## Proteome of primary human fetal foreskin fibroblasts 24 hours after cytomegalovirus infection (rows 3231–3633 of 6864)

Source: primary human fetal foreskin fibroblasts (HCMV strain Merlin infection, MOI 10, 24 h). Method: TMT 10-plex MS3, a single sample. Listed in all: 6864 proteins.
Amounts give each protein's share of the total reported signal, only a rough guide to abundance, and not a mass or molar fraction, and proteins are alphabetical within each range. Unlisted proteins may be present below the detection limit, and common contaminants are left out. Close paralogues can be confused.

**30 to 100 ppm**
Aladin (AAAS); AP2-associated protein kinase 1 (AAK1); L-aminoadipate-semialdehyde dehydrogenase-phosphopantetheinyl transferase (AASDHPPT); ATP-binding cassette sub-family B member 10, mitochondrial (ABCB10); ATP-binding cassette sub-family F member 3 (ABCF3); Abl interactor 1 (ABI1); Actin-binding LIM protein 3 (ABLIM3); Arf-GAP with coiled-coil, ANK repeat and PH domain-containing protein 2 (ACAP2); Angiotensin-converting enzyme (ACE); Disintegrin and metalloproteinase domain-containing protein 17 (ADAM17); Adenylosuccinate lyase (ADSL); Arf-GAP domain and FG repeat-containing protein 1 (AGFG1).
Transcription factor Gibbin (AHDC1); Ferroptosis suppressor protein 1 (AIFM2); GDP-Man:Man(3)GlcNAc(2)-PP-Dol alpha-1,2-mannosyltransferase (ALG11); Ankyrin repeat domain-containing protein 54 (ANKRD54); Amyloid protein-binding protein 2 (APPBP2); Adenine phosphoribosyltransferase (APRT); ADP-ribosylation factor GTPase-activating protein 1 (ARFGAP1); Brefeldin A-inhibited guanine nucleotide-exchange protein 2 (ARFGEF2); Rho GTPase-activating protein 12 (ARHGAP12); Rho GTPase-activating protein 21 (ARHGAP21); Rho GDP-dissociation inhibitor 1 (ARHGDIA); Rho guanine nucleotide exchange factor 40 (ARHGEF40).
Armadillo repeat-containing protein 1 (ARMC1); Armadillo repeat-containing protein 6 (ARMC6); Ubiquitin-like protein ATG12 (ATG12); Ubiquitin-like modifier-activating enzyme ATG7 (ATG7); Autophagy-related protein 9A (ATG9A); ATP synthase F(0) complex subunit g, mitochondrial (ATP5MG); Renin receptor (ATP6AP2); BAG family molecular chaperone regulator 3 (BAG3); Biglycan (BGN); RecQ-like DNA helicase BLM (BLM); Bromodomain-containing protein 7 (BRD7); Bromodomain-containing protein 8 (BRD8).
F-box/WD repeat-containing protein 1A (BTRC); 18S rRNA (guanine-N(7))-methyltransferase (BUD23); Uncharacterized protein C11orf98 (C11orf98); Calcium homeostasis modulator protein 5 (CALHM5); Probable cysteine--tRNA ligase, mitochondrial (CARS2); Caspase-7 (CASP7); Caveolin-2 (CAV2); Coiled-coil and C2 domain-containing protein 1A (CC2D1A); Coiled-coil domain-containing protein 134 (CCDC134); Coiled-coil domain-containing protein 22 (CCDC22); Coiled-coil domain-containing protein 50 (CCDC50); Girdin (CCDC88A).
Cyclin-L2 (CCNL2); Complement decay-accelerating factor (CD55); CD99 antigen (CD99); Translation initiation factor eIF2 assembly protein (CDC123); Cyclin-dependent kinase 1 (CDK1); Mitochondrial tRNA methylthiotransferase CDK5RAP1 (CDK5RAP1); Cyclin-dependent kinase 7 (CDK7); DNA replication factor Cdt1 (CDT1); CUGBP Elav-like family member 2 (CELF2); Centrosomal protein 43 (CEP43); Ceramide synthase 2 (CERS2); Cilia- and flagella-associated protein 20 (CFAP20).
Chromodomain-helicase-DNA-binding protein 1-like (CHD1L); Calcineurin B homologous protein 1 (CHP1); Chondroitin sulfate glucuronyltransferase (CHPF2); CLIP-associating protein 1 (CLASP1); CLIP-associating protein 2 (CLASP2); CCR4-NOT transcription complex subunit 2 (CNOT2); Contactin-associated protein 1 (CNTNAP1); Cytochrome c oxidase assembly factor 3 homolog, mitochondrial (COA3); Collagen alpha-1(VII) chain (COL7A1); Collectin-12 (COLEC12); COP9 signalosome complex subunit 8 (COPS8); Ubiquinone biosynthesis O-methyltransferase, mitochondrial (COQ3).
Cytochrome c oxidase subunit 7A2-like, mitochondrial (COX7A2L); Cytoplasmic polyadenylation element-binding protein 2 (CPEB2); Cytoplasmic polyadenylation element-binding protein 4 (CPEB4); Carbamoyl-phosphate synthase [ammonia], mitochondrial (CPS1); Cellular retinoic acid-binding protein 2 (CRABP2); Cysteine-rich PDZ-binding protein (CRIPT); Rootletin (CROCC); Quinone oxidoreductase-like protein 1 (CRYZL1); Di-N-acetylchitobiase (CTBS); CWF19-like protein 1 (CWF19L1); NADH-cytochrome b5 reductase 2 (CYB5R2); Cytochrome b-245 chaperone 1 (CYBC1).
Diacylglycerol lipase-beta (DAGLB); DDB1- and CUL4-associated factor 8 (DCAF8); Discoidin, CUB and LCCL domain-containing protein 2 (DCBLD2); Deoxycytidine kinase (DCK); ATP-dependent DNA helicase DDX31 (DDX31); ATP-dependent RNA helicase DDX51 (DDX51); Delta(24)-sterol reductase (DHCR24); Dehydrogenase/reductase SDR family member 7B (DHRS7B); 2-oxoadipate dehydrogenase complex component E1 (DHTKD1); DnaJ homolog subfamily B member 14 (DNAJB14); Mitochondrial import inner membrane translocase subunit TIM14 (DNAJC19); DnaJ homolog subfamily C member 2 (DNAJC2).
DnaJ homolog subfamily C member 5 (DNAJC5); Dipeptidyl peptidase 9 (DPP9); Denticleless protein homolog (DTL); Dystrobrevin alpha (DTNA); tRNA-dihydrouridine(20) synthase [NAD(P)+]-like (DUS2); tRNA-dihydrouridine(47) synthase [NAD(P)(+)]-like (DUS3L); Deoxyuridine 5'-triphosphate nucleotidohydrolase, mitochondrial (DUT); Cytoplasmic dynein 1 light intermediate chain 2 (DYNC1LI2); Dynein light chain roadblock-type 1 (DYNLRB1); Ethylmalonyl-CoA decarboxylase (ECHDC1); EF-hand domain-containing protein D2 (EFHD2); Elongation factor-like GTPase 1 (EFL1).
Eukaryotic translation initiation factor 2D (EIF2D); Ribosomal RNA small subunit methyltransferase NEP1 (EMG1); Echinoderm microtubule-associated protein-like 1 (EML1); Ectonucleotide pyrophosphatase/phosphodiesterase family member 1 (ENPP1); Histone acetyltransferase p300 (EP300); Epidermal growth factor receptor kinase substrate 8 (EPS8); ERO1-like protein beta (ERO1B); Splicing factor ESS-2 homolog (ESS2); Nuclease EXOG, mitochondrial (EXOG); Exosome complex component RRP4 (EXOSC2); Fumarylacetoacetase (FAH); Protein FAM162A (FAM162A).
Protein FAM234A (FAM234A); Fibroblast growth factor receptor 1 (FGFR1); Forkhead box protein K2 (FOXK2); Protein FRG1 (FRG1); Protein furry homolog-like (FRYL); Frizzled-6 (FZD6); Galactokinase (GALK1); Polypeptide N-acetylgalactosaminyltransferase 5 (GALNT5); ADP-ribosylation factor-binding protein GGA3 (GGA3); Vitamin K-dependent gamma-carboxylase (GGCX); Glucose-induced degradation protein 8 homolog (GID8); PDZ domain-containing protein GIPC1 (GIPC1).
Gap junction alpha-1 protein (GJA1); D-glucuronyl C5-epimerase (GLCE); Glutaredoxin-related protein 5, mitochondrial (GLRX5); Glutamine synthetase (GLUL); Glucocorticoid modulatory element-binding protein 2 (GMEB2); Guanine nucleotide-binding protein G(I)/G(S)/G(O) subunit gamma-5 (GNG5); Glucosamine 6-phosphate N-acetyltransferase (GNPNAT1); Transmembrane glycoprotein NMB (GPNMB); Gremlin-1 (GREM1); Transcription initiation factor IIA subunit 2 (GTF2A2); Histone H1.10 (H1-10); Putative histone H2B type 2-C (H2BC20P).
Histone H3.3 (H3-3A); HEAT repeat-containing protein 3 (HEATR3); HEAT repeat-containing protein 5B (HEATR5B); Signal peptide peptidase (HM13); Homer protein homolog 3 (HOMER3); Hypoxanthine-guanine phosphoribosyltransferase (HPRT1); Inactive hydroxysteroid dehydrogenase-like protein 1 (HSDL1); Heat shock 70 kDa protein 14 (HSPA14); Hsp70-binding protein 1 (HSPBP1); Insulin-like growth factor 1 receptor (IGF1R); Inner centromere protein (INCENP); Phosphatidylinositol 3,4,5-trisphosphate 5-phosphatase 2 (INPPL1).
Importin-9 (IPO9); T-cell immunomodulatory protein (ITFG1); Integrin alpha-6 (ITGA6); Protein ITPRID2 (ITPRID2); Junctional cadherin 5-associated protein (JCAD); Jupiter microtubule associated homolog 1 (JPT1); Dyslexia-associated protein KIAA0319-like protein (KIAA0319L); Uncharacterized protein KIAA2013 (KIAA2013); Kinesin-like protein KIF1B (KIF1B); Kinesin-like protein KIF1C (KIF1C); Kin of IRRE-like protein 1 (KIRREL1); Histone-lysine N-methyltransferase 2D (KMT2D).
La-related protein 6 (LARP6); Galectin-3-binding protein (LGALS3BP); DNA ligase 1 (LIG1); LIM and calponin homology domains-containing protein 1 (LIMCH1); LIM domain-containing protein 1 (LIMD1); Lysosomal acid lipase/cholesteryl ester hydrolase (LIPA); Lipopolysaccharide-responsive and beige-like anchor protein (LRBA); Protein LSM14 homolog A (LSM14A); Protein LSM14 homolog B (LSM14B); LYR motif-containing protein 4 (LYRM4); Protein LZIC (LZIC); Dual specificity mitogen-activated protein kinase kinase 1 (MAP2K1).
Mitogen-activated protein kinase kinase kinase 20 (MAP3K20); Mitogen-activated protein kinase kinase kinase kinase 5 (MAP4K5); Serine/threonine-protein kinase MARK1 (MARK1); Nucleotidyltransferase MB21D2 (MB21D2); Calcium uniporter regulatory subunit MCUb, mitochondrial (MCUB); Mediator of RNA polymerase II transcription subunit 15 (MED15); Mediator of RNA polymerase II transcription subunit 16 (MED16); Mediator of RNA polymerase II transcription subunit 4 (MED4); Mediator of RNA polymerase II transcription subunit 8 (MED8); Alpha-1,6-mannosylglycoprotein 6-beta-N-acetylglucosaminyltransferase A (MGAT5); MICOS complex subunit MIC13 (MICOS13); Mesoderm induction early response protein 1 (MIER1).
Protein MON2 homolog (MON2); Myelin protein zero-like protein 1 (MPZL1); Large ribosomal subunit protein mL49 (MRPL49); Large ribosomal subunit protein mL53 (MRPL53); Large ribosomal subunit protein mL66 (MRPS18A); Small ribosomal subunit protein bS1m (MRPS28); Small ribosomal subunit protein bS6m (MRPS6); DNA mismatch repair protein Msh3 (MSH3); ATP synthase F(0) complex subunit 8 (MT-ATP8); Cytochrome c oxidase subunit 2 (MT-CO2); Mitochondrial ribosome-associated GTPase 1 (MTG1); Mitochondrial ribosome-associated GTPase 2 (MTG2).
5-formyltetrahydrofolate cyclo-ligase (MTHFS); Metaxin-2 (MTX2); Multivesicular body subunit 12A (MVB12A); Diphosphomevalonate decarboxylase (MVD); Matrix-remodeling-associated protein 7 (MXRA7); c-Myc-binding protein (MYCBP); Myosin regulatory light polypeptide 9 (MYL9); N-alpha-acetyltransferase 16, NatA auxiliary subunit (NAA16); N-alpha-acetyltransferase 35, NatC auxiliary subunit (NAA35); Nucleosome assembly protein 1-like 1 (NAP1L1); Nucleosome assembly protein 1-like 4 (NAP1L4); Neuronal calcium sensor 1 (NCS1).
Protein NDRG1 (NDRG1); Bifunctional heparan sulfate N-deacetylase/N-sulfotransferase 1 (NDST1); NADH dehydrogenase [ubiquinone] 1 alpha subcomplex subunit 13 (NDUFA13); NADH dehydrogenase [ubiquinone] 1 alpha subcomplex subunit 2 (NDUFA2); NADH dehydrogenase [ubiquinone] 1 alpha subcomplex subunit 5 (NDUFA5); Acyl carrier protein, mitochondrial (NDUFAB1); NADH dehydrogenase [ubiquinone] iron-sulfur protein 5 (NDUFS5); NADH dehydrogenase [ubiquinone] iron-sulfur protein 8, mitochondrial (NDUFS8); Serine/threonine-protein kinase Nek9 (NEK9); Nuclear factor NF-kappa-B p100 subunit (NFKB2); Neuroguidin (NGDN); NHL repeat-containing protein 2 (NHLRC2).
NHL repeat-containing protein 3 (NHLRC3); Nidogen-1 (NID1); Nucleoside diphosphate kinase, mitochondrial (NME4); Neurogenic locus notch homolog protein 2 (NOTCH2); Histone-lysine N-methyltransferase NSD2 (NSD2); 5-cytosine rRNA methyltransferase NSUN4 (NSUN4); 5'(3')-deoxyribonucleotidase, cytosolic type (NT5C); NEDD8 ultimate buster 1 (NUB1); Cytosolic Fe-S cluster assembly factor NUBP1 (NUBP1); Acyl-coenzyme A diphosphatase NUDT19 (NUDT19); Origin recognition complex subunit 2 (ORC2); Origin recognition complex subunit 3 (ORC3).
Origin recognition complex subunit 4 (ORC4); Ubiquitin thioesterase OTUB1 (OTUB1); Prolyl 3-hydroxylase 2 (P3H2); Bifunctional phosphoribosylaminoimidazole carboxylase/phosphoribosylaminoimidazole succinocarboxamide synthetase (PAICS); Polyadenylate-binding protein-interacting protein 1 (PAIP1); Peptidyl-glycine alpha-amidating monooxygenase (PAM); Programmed cell death 1 ligand 2 (PDCD1LG2); Platelet-derived growth factor receptor alpha (PDGFRA); PDZ domain-containing protein 8 (PDZD8); Peroxisomal membrane protein 11B (PEX11B); Phosphoribosylformylglycinamidine synthase (PFAS); Phosphoglucomutase-like protein 5 (PGM5).
Polyhomeotic-like protein 2 (PHC2); Phosphatidylinositol 5-phosphate 4-kinase type-2 gamma (PIP4K2C); Phosphatidylinositol 4-phosphate 5-kinase type-1 gamma (PIP5K1C); Phosphatidylserine decarboxylase proenzyme, mitochondrial (PISD); Cytosolic phospholipase A2 (PLA2G4A); Tissue-type plasminogen activator (PLAT); Phosphomannomutase 2 (PMM2); Calcium-independent phospholipase A2-gamma (PNPLA8); DNA-directed RNA polymerases I, II, and III subunit RPABC1 (POLR2E); DNA-directed RNA polymerase II subunit RPB7 (POLR2G); Phosphopantothenate--cysteine ligase (PPCS); Liprin-alpha-1 (PPFIA1).
Protein phosphatase 1 regulatory subunit 21 (PPP1R21); Serine/threonine-protein phosphatase 6 catalytic subunit (PPP6C); Polyglutamine-binding protein 1 (PQBP1); cGMP-dependent protein kinase 1 (PRKG1); Ribose-phosphate pyrophosphokinase 2 (PRPS2); Phosphoribosyl pyrophosphate synthase-associated protein 1 (PRPSAP1); Proteasome subunit beta type-1 (PSMB1); Prostaglandin E synthase 3 (PTGES3); Prostaglandin reductase 1 (PTGR1); Prostaglandin reductase 3 (PTGR3); Tyrosine-protein phosphatase non-receptor type 12 (PTPN12); Pseudouridylate synthase 1 homolog (PUS1).
Partner of Y14 and mago (PYM1); Sulfhydryl oxidase 2 (QSOX2); Ras-related protein Rab-1B (RAB1B); Ras-related protein Rab-4A (RAB4A); Ras-related protein Rab-5B (RAB5B); Rab5 GDP/GTP exchange factor (RABGEF1); Ras-related protein Ral-A (RALA); Ras GTPase-activating protein 1 (RASA1); Ras GTPase-activating protein 3 (RASA3); Ras association domain-containing protein 8 (RASSF8); RNA binding protein fox-1 homolog 2 (RBFOX2); RNA-binding protein 33 (RBM33).
RNA-binding protein 42 (RBM42); RNA-binding motif, single-stranded-interacting protein 3 (RBMS3); RCC1-like G exchanging factor-like protein (RCC1L); REST corepressor 3 (RCOR3); Receptor expression-enhancing protein 4 (REEP4); MHC class II regulatory factor RFX1 (RFX1); Serine/threonine-protein kinase RIO1 (RIOK1); Ribosomal oxygenase 2 (RIOX2); RING finger protein 214 (RNF214); mRNA-capping enzyme (RNGTT); Roundabout homolog 1 (ROBO1); Replication protein A 14 kDa subunit (RPA3).
Ribonuclease P protein subunit p30 (RPP30); Pseudouridylate synthase RPUSD4, mitochondrial (RPUSD4); Ras-related GTP-binding protein B (RRAGB); Ribonucleoside-diphosphate reductase subunit M2 B (RRM2B); Reticulon-3 (RTN3); RUS family member 1 (RUSF1); Histone deacetylase complex subunit SAP130 (SAP130); Small COPII coat GTPase SAR1B (SAR1B); Spindle assembly abnormal protein 6 homolog (SASS6); Secretory carrier-associated membrane protein 3 (SCAMP3); Semaphorin-7A (SEMA7A); Septin-10 (SEPTIN10).
Septin-4 (SEPTIN4); 14-3-3 protein sigma (SFN); Sideroflexin-3 (SFXN3); Adapter SH3BGRL (SH3BGRL); Endophilin-B1 (SH3GLB1); SHC SH2 domain-binding protein 1 (SHCBP1); NAD-dependent protein deacetylase sirtuin-1 (SIRT1); NAD-dependent protein deacetylase sirtuin-3, mitochondrial (SIRT3); Histone RNA hairpin-binding protein (SLBP); Solute carrier family 12 member 6 (SLC12A6); Long-chain fatty acid transport protein 4 (SLC27A4); Acetyl-coenzyme A transporter 1 (SLC33A1).
Ribosome biogenesis protein SLX9 homolog (SLX9); Mothers against decapentaplegic homolog 2 (SMAD2); Survival motor neuron protein (SMN1); Sphingomyelin phosphodiesterase (SMPD1); Smad nuclear-interacting protein 1 (SNIP1); Sorting nexin-18 (SNX18); Sorting nexin-2 (SNX2); Sterol O-acyltransferase 1 (SOAT1); Cytospin-B (SPECC1); Protein sprouty homolog 4 (SPRY4); Proto-oncogene tyrosine-protein kinase Src (SRC); Splicing regulatory glutamine/lysine-rich protein 1 (SREK1).
Serine/arginine-rich splicing factor 2 (SRSF2); Syntaxin-10 (STX10); Syntaxin-3 (STX3); Syntaxin-7 (STX7); Sin3 histone deacetylase corepressor complex component SDS3 (SUDS3); Extracellular sulfatase Sulf-1 (SULF1); Synaptojanin-1 (SYNJ1); Synaptojanin-2 (SYNJ2); Synergin gamma (SYNRG); Translational activator of cytochrome c oxidase 1 (TACO1); Transcription initiation factor TFIID subunit 6 (TAF6); Protein TANC1 (TANC1).
Serine/threonine-protein kinase TAO1 (TAOK1); Deoxyribonuclease TATDN1 (TATDN1); TBC1 domain family member 12 (TBC1D12); TBC1 domain family member 13 (TBC1D13); TBC1 domain family member 8B (TBC1D8B); Transcription factor 12 (TCF12); Dimethyladenosine transferase 1, mitochondrial (TFB1M); Transforming growth factor beta-1-induced transcript 1 protein (TGFB1I1); Transforming growth factor-beta receptor-associated protein 1 (TGFBRAP1); Treslin (TICRR); Mitochondrial import inner membrane translocase subunit Tim13 (TIMM13); Transmembrane 9 superfamily member 1 (TM9SF1).
Transmembrane emp24 domain-containing protein 3 (TMED3); Voltage-gated monoatomic cation channel TMEM109 (TMEM109); Transmembrane protein 115 (TMEM115); Transmembrane protein 181 (TMEM181); Novel acetylcholine receptor chaperone (TMEM35A); Protein Tob1 (TOB1); Target of EGR1 protein 1 (TOE1); Mitochondrial import receptor subunit TOM7 homolog (TOMM7); Torsin-4A (TOR4A); Tropomyosin beta chain (TPM2); E3 ubiquitin-protein ligase TRIM13 (TRIM13); E3 ubiquitin-protein ligase TRIM22 (TRIM22).
Thyroid receptor-interacting protein 6 (TRIP6); Tumor susceptibility gene 101 protein (TSG101); Translin (TSN); Translin-associated protein X (TSNAX); Twinfilin-2 (TWF2); Ubiquitin conjugation factor E4 B (UBE4B); Ubiquitin-like protein 5 (UBL5); Putative E3 ubiquitin-protein ligase UBR7 (UBR7); Uridine-cytidine kinase 2 (UCK2); E3 ubiquitin-protein ligase UHRF2 (UHRF2); DNA helicase/primase complex-associated protein (UL102) from Human cytomegalovirus; Protein UL145 (UL145) from Human cytomegalovirus.
Protein US26 (US26) from Human cytomegalovirus; Ubiquitin carboxyl-terminal hydrolase 33 (USP33); Ubiquitin carboxyl-terminal hydrolase 42 (USP42); Protein VAC14 homolog (VAC14); Vacuolar protein sorting-associated protein 8 homolog (VPS8); WD repeat-containing protein 48 (WDR48); WD repeat-containing protein 55 (WDR55); WD repeat-containing protein 89 (WDR89); WD repeat-containing protein 91 (WDR91); Serine/threonine-protein kinase WNK1 (WNK1); ATPase WRNIP1 (WRNIP1); Xaa-Pro aminopeptidase 3 (XPNPEP3).
DNA repair protein XRCC4 (XRCC4); YEATS domain-containing protein 4 (YEATS4); Zinc finger E-box-binding homeobox 2 (ZEB2); AN1-type zinc finger protein 3 (ZFAND3); Zinc finger CCCH-type with G patch domain-containing protein (ZGPAT); Zinc finger protein 512 (ZNF512); Zinc finger protein ZPR1 (ZPR1).